RELCH, LisH domain and HEAT repeat-containing protein KIAA1468 isoform b, Sus scrofa

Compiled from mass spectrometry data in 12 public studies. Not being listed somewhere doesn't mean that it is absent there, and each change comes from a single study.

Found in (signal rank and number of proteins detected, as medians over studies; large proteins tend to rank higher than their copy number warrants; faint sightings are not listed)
* cerebral cortex: rank 780 of 4600 (1 study)
* pancreatic ductal organoids: rank 1500 of 8300 (1 study)
* caudate nucleus: rank 1300 of 5100 (1 study)
* sperm: rank 830 of 1500 (2 studies, 520 to 1100)
* endometrium: rank 1700 of 5100 (1 study)
* ileum: rank 1400 of 3300 (1 study)
* sperm: rank 1100 of 1700 (1 study)
* cecum: rank 1700 of 3500 (1 study)
* proximal colon: rank 1800 of 3500 (1 study)
* pancreas: rank 2700 of 6900 (1 study)
* pituitary gland: rank 2700 of 6400 (1 study)
* kidney: rank 2200 of 3300 (1 study)
* anterior pituitary cells: rank 3200 of 6400 (1 study)
* lung: rank 4200 of 6100 (1 study)